## Negative-mode lipids in latex of Hevea brasiliensis RRIM 600

Latex was tapped from seven-year-old trees of the rubber clone RRIM 600 in a Hevea species collection in Indonesia. Lipids were extracted with chloroform and methanol and measured by reversed-phase LC-MS/MS in negative ion mode, which captures acidic lipids such as phosphatidic acid, phosphatidylinositol, cardiolipin and free fatty acids.

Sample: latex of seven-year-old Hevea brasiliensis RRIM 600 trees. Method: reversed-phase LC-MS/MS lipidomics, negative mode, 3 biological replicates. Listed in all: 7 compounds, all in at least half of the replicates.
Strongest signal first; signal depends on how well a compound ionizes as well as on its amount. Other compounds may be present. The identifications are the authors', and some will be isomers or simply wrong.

• PA 18:1_18:1
• PA 18:1_18:2
• PA 18:0_18:1
• PA 18:2_18:2
• PA 16:0_18:1
• FA 24:0;(2OH)
• PI 16:0_18:2

Phosphatidic acids with 18:1 and 18:2 chains dominate. The latex was carried without preservatives, and phospholipase D acting after collection can raise phosphatidic acid, so part of this may come from handling.